**Uncharacterized protein (AVEN), Gallus gallus**

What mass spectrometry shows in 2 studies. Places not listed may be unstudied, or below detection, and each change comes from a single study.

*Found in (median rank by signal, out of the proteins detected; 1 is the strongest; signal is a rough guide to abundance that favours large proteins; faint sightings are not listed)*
- midbrain | no. 3000 of 5800 (1 study)
- chondrogenic micromass culture | no. 3500 of 5900 (1 study)

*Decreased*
- day 15 vs day 1 of chondrogenic culture [chondrogenic micromass cultures from chicken embryonic limb bud chondroprogenitor cells]: quantified only in Day 1 (n=3)
- day 6 vs day 1 of chondrogenic culture [chondrogenic micromass cultures from chicken embryonic limb bud chondroprogenitor cells]: quantified only in Day 1 (n=3)